Gallus gallus HSP90AA1 (Heat shock protein HSP 90-alpha) [P11501]

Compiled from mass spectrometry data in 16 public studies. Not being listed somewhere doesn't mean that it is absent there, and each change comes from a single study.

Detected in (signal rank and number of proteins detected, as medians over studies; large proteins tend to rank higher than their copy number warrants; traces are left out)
- DT40 cells | #2 of 5100 (2 studies)
- DF-1 cells (Gallus gallus with Infectious bursal disease virus) | #2 of 2900 (1 study)
- DF-1 cells | #6 of 2800 (1 study)
- midbrain | #16 of 5800 (1 study)
- bursa of Fabricius (Gallus gallus with Reticuloendotheliosis virus) | #18 of 5600 (1 study)
- brain | #21 of 6300 (1 study)
- embryonic fibroblasts | #14 of 2300 (1 study)
- chondrogenic micromass culture | #31 of 5900 (1 study)
- upper beak epithelium | #46 of 1500 (1 study)
- liver | #74 of 3300 (2 studies, 60 to 89)
- skeletal muscle | #44 of 1000 (1 study)
- egg tooth | #59 of 1400 (1 study)
- breast muscle | #75 of 840 (2 studies, 69 to 81)
- blood plasma | #220 of 660 (1 study)

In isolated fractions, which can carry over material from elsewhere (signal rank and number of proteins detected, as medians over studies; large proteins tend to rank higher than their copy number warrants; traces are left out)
- DT40 cells, chromatin | #25 of 4200 (1 study)
- pectoralis major muscle, sarcoplasmic reticulum | #47 of 1700 (1 study)

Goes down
- blood plasma of Ross 308 broiler chickens | resilient vs susceptible birds, 48 h after H7N1 HPAIV infection | 5.1-fold (n=2)

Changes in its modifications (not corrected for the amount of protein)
- S235 phosphorylation (A0A1L1RND0): chicken embryos (blastoderm) | cold storage at 16 °C for 1 day vs fresh | 1.4-fold higher (n=3)
- S235 phosphorylation (A0A1L1RND0): chicken embryos (blastoderm) | diapause (cold storage at 16 °C for about a week) vs fresh | 1.3-fold higher (n=3)